Title: LOC100808070 Oxysterol-binding protein in Glycine max

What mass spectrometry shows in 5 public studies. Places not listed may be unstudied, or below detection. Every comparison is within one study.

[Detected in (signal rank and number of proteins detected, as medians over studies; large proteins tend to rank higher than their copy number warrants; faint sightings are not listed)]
- root [rank 1100 of 5500 (1 study)]
- leaf [rank 1300 of 7200 (1 study)]
- alternative protein food [rank 1600 of 4300 (1 study)]
- seed [rank 1700 of 3500 (1 study)]
- radicle [rank 1900 of 3100 (1 study)]